# MGAL_10B053858 Chromobox protein 1, Mytilus galloprovincialis

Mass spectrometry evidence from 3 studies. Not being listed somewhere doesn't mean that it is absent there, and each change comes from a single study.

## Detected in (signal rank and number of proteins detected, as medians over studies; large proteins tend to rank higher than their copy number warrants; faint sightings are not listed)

  gill: rank 980 of 3600 (1 study)
  hemocytes: rank 740 of 1100 (1 study)
  oocytes: rank 1900 of 2700 (1 study)